Bacillus subtilis AB hydrolase superfamily protein YfhM (yfhM) [O31581]

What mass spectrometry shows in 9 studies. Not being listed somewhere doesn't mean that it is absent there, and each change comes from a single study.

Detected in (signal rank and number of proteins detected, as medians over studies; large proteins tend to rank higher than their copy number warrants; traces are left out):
* pellicle biofilm [no. 680 of 2500 (1 study)]
* spores and germinating cells [no. 770 of 1500 (1 study)]
* spores [no. 760 of 1300 (1 study)]
* cultured cells [no. 1100 of 1700 (4 studies, 830 to 1200)]

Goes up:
* crude membrane fraction of Bacillus subtilis 168 carrying pRAG3::isaA grown in LB medium | subtilin-induced IsaA production (2 h) vs non-induced | quantified only in IsaA induced (n=3)
* Bacillus subtilis strain 168 (KM0) cells grown in mineral salt medium | 75 g/L surfactin (10 min) vs untreated | 2.1-fold (n=3)
* Bacillus subtilis PY79 cells with clean deletion of rsbRA-rsbS and all other stressosome components | 3% ethanol (60 min) vs untreated, in stressosome deletion strain | 19-fold (n=3)
* Bacillus subtilis PY79 cells with stop codons in rsbRA and rsbS and deletion of other stressosome components | 3% ethanol (60 min) vs untreated, in rsbRA/rsbS stop-codon strain | quantified only in Stop ethanol (n=3)
* Bacillus subtilis 168 cells grown in LB | transition phase vs late exponential phase, wild type | 3-fold (n=4)
* Bacillus subtilis 168 cells grown in LB | transition phase vs late exponential phase, ymcA deletion | quantified only in ΔymcA transition (n=4)
* Bacillus subtilis 168 cells grown in LB | transition phase vs late exponential phase, (p)ppGpp0 mutant | 8.4-fold (n=4)
* pellicle biofilm of Bacillus subtilis NCIB 3610 | 32 h vs 8 h of biofilm growth | 2.2-fold (n=3)